== Proteome of human spermatozoa from normozoospermic men (rows 1–259 of 8557) ==

Spermatozoa were collected from the semen of men whose semen analysis was normal. Their proteins were extracted with urea and sonication and measured by label-free data-independent acquisition on an Orbitrap Astral instrument. Mature sperm are transcriptionally silent cells built around a flagellum, a compacted nucleus and an acrosome, so their proteome is dominated by structural and energy-producing proteins.

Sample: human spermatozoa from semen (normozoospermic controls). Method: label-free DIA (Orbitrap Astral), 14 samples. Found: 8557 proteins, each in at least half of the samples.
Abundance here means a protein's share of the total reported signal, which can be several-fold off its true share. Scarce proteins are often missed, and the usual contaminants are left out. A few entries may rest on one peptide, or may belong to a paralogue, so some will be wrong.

1. AKAP4, A-kinase anchor protein 4 [Q5JQC9] | 33000 ppm
2. LTF, Lactotransferrin [P02788] | 22000 ppm
3. H2AC11/H2AC20/H2AC18/…, Histone H2A type 1 [P0C0S8] | 14000 ppm
4. TUBA3C/TUBA3D, Tubulin alpha-3C chain [P0DPH7] | 14000 ppm
5. AKAP3, A-kinase anchor protein 3 [O75969] | 13000 ppm
6. TUBB4B, Tubulin beta-4B chain [P68371] | 10000 ppm
7. CLU, Clusterin [P10909] | 7700 ppm
8. H2BC12/H2BC12L/H2BC5/…, Histone H2B type 1-K [O60814] | 7700 ppm
9. POTEE, POTE ankyrin domain family member E [Q6S8J3] | 6900 ppm
10. GAPDHS, Glyceraldehyde-3-phosphate dehydrogenase, testis-specific [O14556] | 6700 ppm
11. ODF2, Outer dense fiber protein 2 [Q5BJF6] | 6600 ppm
12. GSTM3, Glutathione S-transferase Mu 3 [P21266] | 5800 ppm
13. EEF1A1, Elongation factor 1-alpha 1 [P68104] | 5700 ppm
14. GSTM2, Glutathione S-transferase Mu 2 [P28161] | 5600 ppm
15. ODF1, Outer dense fiber protein 1 [Q14990] | 5600 ppm
16. ROPN1B, Ropporin-1B [Q9BZX4] | 5300 ppm
17. ALDOA, Fructose-bisphosphate aldolase A [P04075] | 4700 ppm
18. CAMP, Cathelicidin antimicrobial peptide [P49913] | 4500 ppm
19. H4C1, Histone H4 [P62805] | 4500 ppm
20. ACTB, Actin, cytoplasmic 1 [P60709] | 4400 ppm
21. ACR, Acrosin [P10323] | 4200 ppm
22. PKM, Pyruvate kinase PKM [P14618] | 4100 ppm
23. TPI1, Triosephosphate isomerase [P60174] | 4100 ppm
24. ZPBP, Zona pellucida-binding protein 1 [Q9BS86] | 4000 ppm
25. GPX4, Phospholipid hydroperoxide glutathione peroxidase GPX4 [P36969] | 4000 ppm
26. HSP90AB1, Heat shock protein HSP 90-beta [P08238] | 3700 ppm
27. VDAC2, Non-selective voltage-gated ion channel VDAC2 [P45880] | 3700 ppm
28. HSPA1A/HSPA1B, Heat shock 70 kDa protein 1A [P0DMV8] | 3600 ppm
29. SLC2A3, Solute carrier family 2, facilitated glucose transporter member 3 [P11169] | 3400 ppm
30. LDHC, L-lactate dehydrogenase C chain [P07864] | 3400 ppm
31. ATP5F1B, ATP synthase F(1) complex subunit beta, mitochondrial [P06576] | 3300 ppm
32. VDAC3, Non-selective voltage-gated ion channel VDAC3 [Q9Y277] | 3200 ppm
33. ROPN1, Ropporin-1A [Q9HAT0] | 3200 ppm
34. HSPA2, Heat shock-related 70 kDa protein 2 [P54652] | 3100 ppm
35. SPANXA1, Sperm protein associated with the nucleus on the X chromosome A [Q9NS26] | 3100 ppm
36. MT-CO2, Cytochrome c oxidase subunit 2 [P00403] | 3100 ppm
37. COX4I1, Cytochrome c oxidase subunit 4 isoform 1, mitochondrial [P13073] | 3000 ppm
38. MTCH2, Mitochondrial carrier homolog 2 [Q9Y6C9] | 3000 ppm
39. DECR1, 2,4-dienoyl-CoA reductase [(3E)-enoyl-CoA-producing], mitochondrial [Q16698] | 3000 ppm
40. ATP5F1A, ATP synthase F(1) complex subunit alpha, mitochondrial [P25705] | 3000 ppm
41. CS, Citrate synthase, mitochondrial [O75390] | 2800 ppm
42. LRRC37B, Leucine-rich repeat-containing protein 37B [Q96QE4] | 2700 ppm
43. HSP90AA1, Heat shock protein HSP 90-alpha [P07900] | 2700 ppm
44. SLC25A5, ADP/ATP translocase 2 [P05141] | 2600 ppm
45. PDIA3, Protein disulfide-isomerase A3 [P30101] | 2600 ppm
46. MDH2, Malate dehydrogenase, mitochondrial [P40926] | 2500 ppm
47. SPACA1, Sperm acrosome membrane-associated protein 1 [Q9HBV2] | 2500 ppm
48. RAB2A, Ras-related protein Rab-2A [P61019] | 2500 ppm
49. LRRC37A2, Leucine-rich repeat-containing protein 37A2 [A6NM11] | 2300 ppm
50. HSP90B1, Endoplasmin [P14625] | 2200 ppm
51. TUBA1B, Tubulin alpha-1B chain [P68363] | 2200 ppm
52. PGK2, Phosphoglycerate kinase 2 [P07205] | 2200 ppm
53. GLUL, Glutamine synthetase [P15104] | 2200 ppm
54. CABYR, Calcium-binding tyrosine phosphorylation-regulated protein [O75952] | 2200 ppm
55. DYNLL1, Dynein light chain 1, cytoplasmic [P63167] | 2100 ppm
56. H2BC1, Histone H2B type 1-A [Q96A08] | 2100 ppm
57. SCCPDH, Saccharopine dehydrogenase-like oxidoreductase [Q8NBX0] | 2100 ppm
58. LDHA, L-lactate dehydrogenase A chain [P00338] | 2100 ppm
59. SPESP1, Sperm equatorial segment protein 1 [Q6UW49] | 2100 ppm
60. LMAN2, Vesicular integral-membrane protein VIP36 [Q12907] | 2100 ppm
61. HSPA5, Endoplasmic reticulum chaperone BiP [P11021] | 2000 ppm
62. SLC25A3, Solute carrier family 25 member 3 [Q00325] | 2000 ppm
63. SPACA4, Sperm acrosome membrane-associated protein 4 [Q8TDM5] | 2000 ppm
64. GK2, Glycerol kinase 2 [Q14410] | 2000 ppm
65. EEF2, Elongation factor 2 [P13639] | 1900 ppm
66. MENT, Protein MENT [Q9BUN1] | 1900 ppm
67. ACSL1, Long-chain-fatty-acid--CoA ligase 1 [P33121] | 1800 ppm
68. ACTRT2, Actin-related protein T2 [Q8TDY3] | 1800 ppm
69. ACE, Angiotensin-converting enzyme [P12821] | 1800 ppm
70. MAN2C1, Alpha-mannosidase 2C1 [Q9NTJ4] | 1800 ppm
71. HK1, Hexokinase-1 [P19367] | 1700 ppm
72. SLC25A31, ADP/ATP translocase 4 [Q9H0C2] | 1700 ppm
73. SPACA3, Sperm acrosome membrane-associated protein 3 [Q8IXA5] | 1700 ppm
74. ACRBP, Acrosin-binding protein [Q8NEB7] | 1700 ppm
75. CCIN, Calicin [Q13939] | 1700 ppm
76. TRAP1, Heat shock protein 75 kDa, mitochondrial [Q12931] | 1700 ppm
77. APMAP, Adipocyte plasma membrane-associated protein [Q9HDC9] | 1600 ppm
78. SPATA18, Mitochondria-eating protein [Q8TC71] | 1600 ppm
79. FN1, Fibronectin [P02751] | 1600 ppm
80. HADHA, Trifunctional enzyme subunit alpha, mitochondrial [P40939] | 1600 ppm
81. HADHB, Trifunctional enzyme subunit beta, mitochondrial [P55084] | 1600 ppm
82. PGC, Gastricsin [P20142] | 1600 ppm
83. TEKT2, Tektin-2 [Q9UIF3] | 1600 ppm
84. SORD, Sorbitol dehydrogenase [Q00796] | 1500 ppm
85. PRDX5, Peroxiredoxin-5, mitochondrial [P30044] | 1500 ppm
86. RPS27A, Ubiquitin-ribosomal protein eS31 fusion protein [P62979] | 1400 ppm
87. ACO2, Aconitate hydratase, mitochondrial [Q99798] | 1400 ppm
88. ARMC12, Armadillo repeat-containing protein 12 [Q5T9G4] | 1400 ppm
89. LDHAL6B, L-lactate dehydrogenase A-like 6B [Q9BYZ2] | 1400 ppm
90. YWHAZ, 14-3-3 protein zeta/delta [P63104] | 1400 ppm
91. ENO1, Alpha-enolase [P06733] | 1400 ppm
92. EEF1G, Elongation factor 1-gamma [P26641] | 1400 ppm
93. TCP11, T-complex protein 11 homolog [Q8WWU5] | 1400 ppm
94. DNAH17, Dynein axonemal heavy chain 17 [Q9UFH2] | 1400 ppm
95. AK1, Adenylate kinase isoenzyme 1 [P00568] | 1400 ppm
96. SEMG2, Semenogelin-2 [Q02383] | 1300 ppm
97. CANX, Calnexin [P27824] | 1300 ppm
98. ARF1, ADP-ribosylation factor 1 [P84077] | 1300 ppm
99. DYNLL2, Dynein light chain 2, cytoplasmic [Q96FJ2] | 1300 ppm
100. SDHA, Succinate dehydrogenase [ubiquinone] flavoprotein subunit, mitochondrial [P31040] | 1300 ppm
101. SPANXB1, Sperm protein associated with the nucleus on the X chromosome B1 [Q9NS25] | 1300 ppm
102. HSPD1, 60 kDa heat shock protein, mitochondrial [P10809] | 1300 ppm
103. CALR, Calreticulin [P27797] | 1300 ppm
104. APCS, Serum amyloid P-component [P02743] | 1300 ppm
105. CRISP1, Cysteine-rich secretory protein 1 [P54107] | 1200 ppm
106. YWHAB, 14-3-3 protein beta/alpha [P31946] | 1200 ppm
107. ELSPBP1, Epididymal sperm-binding protein 1 [Q96BH3] | 1200 ppm
108. CFAP126, Protein Flattop [Q5VTH2] | 1200 ppm
109. LAP3, Cytosol aminopeptidase [P28838] | 1200 ppm
110. TTN, Titin [Q8WZ42] | 1200 ppm
111. CD59, CD59 glycoprotein [P13987] | 1200 ppm
112. SPA17, Sperm surface protein Sp17 [Q15506] | 1200 ppm
113. LELP1, Late cornified envelope-like proline-rich protein 1 [Q5T871] | 1200 ppm
114. VCP, Transitional endoplasmic reticulum ATPase [P55072] | 1200 ppm
115. SPACA9, Sperm acrosome-associated protein 9 [Q96E40] | 1200 ppm
116. H3C1, Histone H3.1 [P68431] | 1100 ppm
117. SPANXD/SPANXC, Sperm protein associated with the nucleus on the X chromosome D [Q9BXN6] | 1100 ppm
118. PRDX1, Peroxiredoxin-1 [Q06830] | 1100 ppm
119. GK, Glycerol kinase [P32189] | 1100 ppm
120. PDHA2, Pyruvate dehydrogenase E1 component subunit alpha, testis-specific form, mitochondrial [P29803] | 1100 ppm
121. PRDX6, Peroxiredoxin-6 [P30041] | 1100 ppm
122. GARIN3, Golgi-associated RAB2 interactor protein 3 [Q8TC56] | 1100 ppm
123. PGK1, Phosphoglycerate kinase 1 [P00558] | 1100 ppm
124. UQCRC1, Cytochrome b-c1 complex subunit 1, mitochondrial [P31930] | 1100 ppm
125. CCT3, T-complex protein 1 subunit gamma [P49368] | 1100 ppm
126. RUVBL2, RuvB-like 2 [Q9Y230] | 1100 ppm
127. PDHB, Pyruvate dehydrogenase E1 component subunit beta, mitochondrial [P11177] | 1100 ppm
128. CYCS, Cytochrome c [P99999] | 1100 ppm
129. SPMIP6, Sperm microtubule inner protein 6 [Q8NCR6] | 1100 ppm
130. FASN, Fatty acid synthase [P49327] | 1100 ppm
131. TMED10, Transmembrane emp24 domain-containing protein 10 [P49755] | 1100 ppm
132. CLIC1, Chloride intracellular channel protein 1 [O00299] | 1000 ppm
133. TEKT3, Tektin-3 [Q9BXF9] | 1000 ppm
134. SSBP1, Single-stranded DNA-binding protein, mitochondrial [Q04837] | 1000 ppm
135. SYPL1, Synaptophysin-like protein 1 [Q16563] | 1000 ppm
136. SUCLA2, Succinate--CoA ligase [ADP-forming] subunit beta, mitochondrial [Q9P2R7] | 1000 ppm
137. CALM1/CALM2/CALM3, Calmodulin-1 [P0DP23] | 1000 ppm
138. CCT6B, T-complex protein 1 subunit zeta-2 [Q92526] | 1000 ppm
139. RUVBL1, RuvB-like 1 [Q9Y265] | 1000 ppm
140. PPIA, Peptidyl-prolyl cis-trans isomerase A [P62937] | 1000 ppm
141. IZUMO4, Izumo sperm-egg fusion protein 4 [Q1ZYL8] | 1000 ppm
142. NUP210L, Nuclear pore membrane glycoprotein 210-like [Q5VU65] | 1000 ppm
143. ANXA5, Annexin A5 [P08758] | 1000 ppm
144. ACAT1, Acetyl-CoA acetyltransferase, mitochondrial [P24752] | 1000 ppm
145. EFHC2, EF-hand domain-containing family member C2 [Q5JST6] | 1000 ppm
146. ANPEP, Aminopeptidase N [P15144] | 1000 ppm
147. CPT1B, Carnitine O-palmitoyltransferase 1, muscle isoform [Q92523] | 1000 ppm
148. CCT6A, T-complex protein 1 subunit zeta [P40227] | 1000 ppm
149. TEKT5, Tektin-5 [Q96M29] | 990 ppm
150. SLC2A5, Solute carrier family 2, facilitated glucose transporter member 5 [P22732] | 980 ppm
151. PHGDH, D-3-phosphoglycerate dehydrogenase [O43175] | 980 ppm
152. KLK3, Prostate-specific antigen [P07288] | 970 ppm
153. ARF4, ADP-ribosylation factor 4 [P18085] | 970 ppm
154. ADH5, Alcohol dehydrogenase class-3 [P11766] | 970 ppm
155. CCT2, T-complex protein 1 subunit beta [P78371] | 970 ppm
156. ASB6, Ankyrin repeat and SOCS box protein 6 [Q9NWX5] | 960 ppm
157. IPO4, Importin-4 [Q8TEX9] | 960 ppm
158. PRKAR2A, cAMP-dependent protein kinase type II-alpha regulatory subunit [P13861] | 960 ppm
159. ATP5PD, ATP synthase peripheral stalk subunit d, mitochondrial [O75947] | 960 ppm
160. HSPA1L, Heat shock 70 kDa protein 1-like [P34931] | 950 ppm
161. RPN1, Dolichyl-diphosphooligosaccharide--protein glycosyltransferase subunit 1 [P04843] | 950 ppm
162. DLAT, Dihydrolipoyllysine-residue acetyltransferase component of pyruvate dehydrogenase complex, mitochondrial [P10515] | 950 ppm
163. AARSD1, Alanyl-tRNA editing protein Aarsd1 [Q9BTE6] | 950 ppm
164. COX6C, Cytochrome c oxidase subunit 6C [P09669] | 940 ppm
165. IQCN, IQ domain-containing protein N [Q9H0B3] | 940 ppm
166. FUNDC2, FUN14 domain-containing protein 2 [Q9BWH2] | 940 ppm
167. NFKBIE, NF-kappa-B inhibitor epsilon [O00221] | 940 ppm
168. TCP1, T-complex protein 1 subunit alpha [P17987] | 940 ppm
169. TEKT4, Tektin-4 [Q8WW24] | 940 ppm
170. TUBB6, Tubulin beta-6 chain [Q9BUF5] | 930 ppm
171. PPEF1, Serine/threonine-protein phosphatase with EF-hands 1 [O14829] | 930 ppm
172. FH, Fumarate hydratase, mitochondrial [P07954] | 930 ppm
173. HSPB1, Heat shock protein beta-1 [P04792] | 920 ppm
174. FSCN3, Fascin-3 [Q9NQT6] | 920 ppm
175. GAPDH, Glyceraldehyde-3-phosphate dehydrogenase [P04406] | 920 ppm
176. CCT8, T-complex protein 1 subunit theta [P50990] | 920 ppm
177. ACRV1, Acrosomal protein SP-10 [P26436] | 910 ppm
178. DLD, Dihydrolipoyl dehydrogenase, mitochondrial [P09622] | 900 ppm
179. ATP5MG, ATP synthase F(0) complex subunit g, mitochondrial [O75964] | 900 ppm
180. CAPZA3, F-actin-capping protein subunit alpha-3 [Q96KX2] | 900 ppm
181. GSTO2, Glutathione S-transferase omega-2 [Q9H4Y5] | 900 ppm
182. SPACDR, Sperm acrosome developmental regulator [Q8IZ16] | 900 ppm
183. HSPE1, 10 kDa heat shock protein, mitochondrial [P61604] | 900 ppm
184. DDOST, Dolichyl-diphosphooligosaccharide--protein glycosyltransferase 48 kDa subunit [P39656] | 890 ppm
185. RHOA, Transforming protein RhoA [P61586] | 890 ppm
186. H2AZ1/H2AZ2, Histone H2A.Z [P0C0S5] | 880 ppm
187. TMEM205, Transmembrane protein 205 [Q6UW68] | 880 ppm
188. CYC1, Cytochrome c1, heme protein, mitochondrial [P08574] | 880 ppm
189. RNH1, Ribonuclease inhibitor [P13489] | 880 ppm
190. ASRGL1, Isoaspartyl peptidase/L-asparaginase [Q7L266] | 870 ppm
191. DPEP3, Dipeptidase 3 [Q9H4B8] | 870 ppm
192. CD47, Leukocyte surface antigen CD47 [Q08722] | 870 ppm
193. CIMAP1A, Ciliary microtubule associated protein 1A [Q96PU9] | 870 ppm
194. PSMA5, Proteasome subunit alpha type-5 [P28066] | 860 ppm
195. DPP4, Dipeptidyl peptidase 4 [P27487] | 860 ppm
196. RAB1B, Ras-related protein Rab-1B [Q9H0U4] | 850 ppm
197. CCT4, T-complex protein 1 subunit delta [P50991] | 840 ppm
198. VARS1, Valine--tRNA ligase [P26640] | 840 ppm
199. REEP6, Receptor expression-enhancing protein 6 [Q96HR9] | 840 ppm
200. PFKP, ATP-dependent 6-phosphofructokinase, platelet type [Q01813] | 830 ppm
201. RPN2, Dolichyl-diphosphooligosaccharide--protein glycosyltransferase subunit 2 [P04844] | 830 ppm
202. ACADM, Medium-chain specific acyl-CoA dehydrogenase, mitochondrial [P11310] | 820 ppm
203. GPI, Glucose-6-phosphate isomerase [P06744] | 820 ppm
204. ATP5F1C, ATP synthase F(1) complex subunit gamma, mitochondrial [P36542] | 810 ppm
205. ATP1A2, Sodium/potassium-transporting ATPase subunit alpha-2 [P50993] | 810 ppm
206. HSPA8, Heat shock cognate 71 kDa protein [P11142] | 810 ppm
207. ATP5F1D, ATP synthase F(1) complex subunit delta, mitochondrial [P30049] | 810 ppm
208. TEX101, Testis-expressed protein 101 [Q9BY14] | 800 ppm
209. YWHAE, 14-3-3 protein epsilon [P62258] | 800 ppm
210. YWHAQ, 14-3-3 protein theta [P27348] | 790 ppm
211. BCLAF1, Bcl-2-associated transcription factor 1 [Q9NYF8] | 790 ppm
212. COX7A2, Cytochrome c oxidase subunit 7A2, mitochondrial [P14406] | 790 ppm
213. COX5B, Cytochrome c oxidase subunit 5B, mitochondrial [P10606] | 780 ppm
214. AQP5, Aquaporin-5 [P55064] | 780 ppm
215. EIF4A1, Eukaryotic initiation factor 4A-I [P60842] | 780 ppm
216. ETFB, Electron transfer flavoprotein subunit beta [P38117] | 780 ppm
217. ACSBG2, Long-chain-fatty-acid--CoA ligase ACSBG2 [Q5FVE4] | 780 ppm
218. CPT2, Carnitine O-palmitoyltransferase 2, mitochondrial [P23786] | 780 ppm
219. EFHC1, EF-hand domain-containing protein 1 [Q5JVL4] | 780 ppm
220. TMED7, Transmembrane emp24 domain-containing protein 7 [Q9Y3B3] | 770 ppm
221. SAR1B, Small COPII coat GTPase SAR1B [Q9Y6B6] | 770 ppm
222. PGD, 6-phosphogluconate dehydrogenase, decarboxylating [P52209] | 770 ppm
223. RSPH9, Radial spoke head protein 9 homolog [Q9H1X1] | 770 ppm
224. PPP1CA, Serine/threonine-protein phosphatase PP1-alpha catalytic subunit [P62136] | 770 ppm
225. CKB, Creatine kinase B-type [P12277] | 770 ppm
226. ALDH9A1, 4-trimethylaminobutyraldehyde dehydrogenase [P49189] | 770 ppm
227. PLPP1, Phospholipid phosphatase 1 [O14494] | 770 ppm
228. CD46, Membrane cofactor protein [P15529] | 770 ppm
229. CDH1, Cadherin-1 [P12830] | 760 ppm
230. RAB11A, Ras-related protein Rab-11A [P62491] | 760 ppm
231. PHB1, Prohibitin 1 [P35232] | 760 ppm
232. C1QBP, Complement component 1 Q subcomponent-binding protein, mitochondrial [Q07021] | 760 ppm
233. COX5A, Cytochrome c oxidase subunit 5A, mitochondrial [P20674] | 760 ppm
234. ACSL6, Long-chain-fatty-acid--CoA ligase 6 [Q9UKU0] | 760 ppm
235. SPCS3, Signal peptidase complex subunit 3 [P61009] | 750 ppm
236. SEC11A, Signal peptidase complex catalytic subunit SEC11A [P67812] | 750 ppm
237. DLST, Dihydrolipoyllysine-residue succinyltransferase component of 2-oxoglutarate dehydrogenase complex, mitochondrial [P36957] | 750 ppm
238. P4HB, Protein disulfide-isomerase [P07237] | 740 ppm
239. CLTC, Clathrin heavy chain 1 [Q00610] | 740 ppm
240. PSMA7, Proteasome subunit alpha type-7 [O14818] | 740 ppm
241. PRDX4, Peroxiredoxin-4 [Q13162] | 740 ppm
242. OXCT1, Succinyl-CoA:3-ketoacid coenzyme A transferase 1, mitochondrial [P55809] | 730 ppm
243. CFAP52, Cilia- and flagella-associated protein 52 [Q8N1V2] | 730 ppm
244. LYZL4, Lysozyme-like protein 4 [Q96KX0] | 730 ppm
245. TMED9, Transmembrane emp24 domain-containing protein 9 [Q9BVK6] | 730 ppm
246. TEKT1, Tektin-1 [Q969V4] | 720 ppm
247. PGRMC2, Membrane-associated progesterone receptor component 2 [O15173] | 720 ppm
248. PRKCSH, Glucosidase 2 subunit beta [P14314] | 720 ppm
249. ATP2B4, Plasma membrane calcium-transporting ATPase 4 [P23634] | 710 ppm
250. CCT7, T-complex protein 1 subunit eta [Q99832] | 710 ppm
251. DNPEP, Aspartyl aminopeptidase [Q9ULA0] | 710 ppm
252. SYNJ2BP, Synaptojanin-2-binding protein [P57105] | 710 ppm
253. ABHD10, Palmitoyl-protein thioesterase ABHD10, mitochondrial [Q9NUJ1] | 710 ppm
254. GARIN4, Golgi-associated RAB2 interactor protein 4 [Q8IYT1] | 710 ppm
255. TUBA8, Tubulin alpha-8 chain [Q9NY65] | 710 ppm
256. NMES1, Normal mucosa of esophagus-specific gene 1 protein [Q9C002] | 700 ppm
257. ERP44, Endoplasmic reticulum resident protein 44 [Q9BS26] | 700 ppm
258. DCXR, L-xylulose reductase [Q7Z4W1] | 700 ppm
259. ANXA3, Annexin A3 [P12429] | 700 ppm

The most abundant proteins are flagellar scaffold components such as the A-kinase anchor proteins AKAP4 and AKAP3, outer dense fiber proteins ODF1 and ODF2, and tubulins, along with sperm-specific glycolytic enzymes (GAPDHS, LDHC) and acrosomal proteins such as acrosin and ZPBP. Lactotransferrin, clusterin and cathelicidin are secreted by the epididymis and accessory glands rather than made by sperm, and they appear here because they coat sperm in semen.